Mitochondrial phosphate transporter (LOC123145687), Triticum aestivum

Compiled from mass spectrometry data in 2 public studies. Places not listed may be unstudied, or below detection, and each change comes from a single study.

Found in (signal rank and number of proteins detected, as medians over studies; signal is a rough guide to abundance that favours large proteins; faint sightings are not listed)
root; #160 of 6100 (1 study)
leaf; #2000 of 4100 (1 study)

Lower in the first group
leaves of hydroponically grown wheat seedlings (cultivar Leningradskaya 6); drought (20% PEG-6000, 8 days) vs control: 1.4× (n=3)